Title: Heparin binding growth factor (HDGF), Macaca fascicularis [A0A2K5WLB0]

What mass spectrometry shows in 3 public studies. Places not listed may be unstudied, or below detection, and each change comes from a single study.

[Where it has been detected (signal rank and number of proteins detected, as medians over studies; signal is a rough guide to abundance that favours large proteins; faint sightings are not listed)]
  liver: no. 1500 of 4300 (1 study)
  cerebral cortex: no. 1800 of 5300 (1 study)
  spinal cord: no. 1900 of 5200 (1 study)

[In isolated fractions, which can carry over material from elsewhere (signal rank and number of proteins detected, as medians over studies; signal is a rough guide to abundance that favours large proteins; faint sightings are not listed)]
  cerebral cortex, synaptosomes: no. 1200 of 7900 (1 study)